Title: PP_2686 (Transglutaminase-like superfamily domain protein) in Pseudomonas putida

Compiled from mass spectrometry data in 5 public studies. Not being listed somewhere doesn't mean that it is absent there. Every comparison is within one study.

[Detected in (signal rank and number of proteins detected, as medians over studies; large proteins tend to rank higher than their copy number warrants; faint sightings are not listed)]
- cultured cells  rank 1200 of 2000 (2 studies, 1200 to 1300)

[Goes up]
- 1 g/L isoprenol vs glucose, in Pseudomonas putida KT2440 wild-type cells carrying plasmid pTE518: 5.6-fold (n=2)
- 2 g/L isoprenol vs glucose, in Pseudomonas putida KT2440 wild-type cells carrying plasmid pTE518: 6-fold (n=2)
- CRISPRi PP_0368+PP_0437 vs control strain, in Pseudomonas putida KT2440 CRISPRi strains engineered for isoprenol production: 4.7-fold (n=3)
- CRISPRi PP_0813+PP_0814+PP_0815 vs control strain, in Pseudomonas putida KT2440 CRISPRi strains engineered for isoprenol production: 5.3-fold (n=3)

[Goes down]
- 50 uM PQQ vs DMSO, start-phase culture, in Pseudomonas putida KT2440 cells: 2.2-fold (n=4)